## Ubiquitin-like-conjugating enzyme ATG3 (ATG3), Bos taurus

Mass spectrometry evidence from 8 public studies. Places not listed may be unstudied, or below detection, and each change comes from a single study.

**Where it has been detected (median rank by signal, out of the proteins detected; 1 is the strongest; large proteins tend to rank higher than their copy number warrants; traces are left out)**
* granulosa cells	rank 990 of 4100 (1 study)
* testis	rank 1000 of 4400 (1 study)
* milk somatic cells	rank 810 of 1500 (1 study)
* submandibular gland	rank 1500 of 3100 (1 study)
* myoblasts	rank 1900 of 4800 (1 study)
* kidney	rank 2400 of 5200 (1 study)
* arcuate nucleus	rank 3000 of 4300 (1 study)

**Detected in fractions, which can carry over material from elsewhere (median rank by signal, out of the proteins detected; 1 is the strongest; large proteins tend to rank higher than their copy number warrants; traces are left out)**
* lens cortex, soluble fraction	rank 200 of 710 (1 study)